**TG 18:0_36:6**

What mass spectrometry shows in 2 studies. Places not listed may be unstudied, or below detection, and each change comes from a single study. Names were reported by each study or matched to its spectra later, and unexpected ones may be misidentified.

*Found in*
• liver (Mus musculus); 1 study
• liver tumor (Mus musculus); 1 study

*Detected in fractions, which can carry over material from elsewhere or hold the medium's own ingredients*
• SH-SY5Y cells, endolysosomes (Homo sapiens); 1 study

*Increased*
• liver of adult male C57BL/6N mice; high fat diet vs control diet, both PBS injected: 4.2x (n=4)